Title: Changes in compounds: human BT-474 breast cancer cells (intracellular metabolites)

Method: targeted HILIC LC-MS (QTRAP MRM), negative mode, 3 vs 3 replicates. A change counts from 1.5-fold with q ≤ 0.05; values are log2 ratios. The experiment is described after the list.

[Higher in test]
* FAICAR [+3.2, 3/3 agree]
* Lactic acid [+3.1, 3/3 agree]
* Glycerol 3-phosphate [+2.8, 3/3 agree]
* Beta-Alanine [+1.6, 3/3 agree]
* Glucose 6-phosphate [+1.4, 3/3 agree]
* Pyruvic acid [+1.2, 3/3 agree]
* Alanine [+0.6, 3/3 agree]
* Uridine [+0.6, 3/3 agree]

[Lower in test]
* O-Phosphoserine [-1.5, 3/3 agree]
* Glycerol 2-phosphate [-1.3, 3/3 agree]
* Xanthosine [-1.1, 3/3 agree]
* Aspartic acid [-1.0, 3/3 agree]
* Phosphocreatine [-0.8, 3/3 agree]
* UDP-glucose [-0.7, 3/3 agree]

The two groups: 1 uM Fasnall vs untreated. BT-474 cells were exposed to 1 µM Fasnall or vehicle for 24 h, and intracellular polar metabolites were measured by targeted negative-mode HILIC LC-MS. Fasnall was introduced as a fatty acid synthase inhibitor, but this study presents evidence that it inhibits mitochondrial Complex I of the respiratory chain.

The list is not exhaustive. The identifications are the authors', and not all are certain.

Lactic acid, pyruvic acid, glycerol 3-phosphate and glucose 6-phosphate all rise, which points to greater reliance on glycolysis and to cytosolic NADH being reoxidized by lactate and glycerol 3-phosphate production. The same pattern is stronger at 5 µM Fasnall.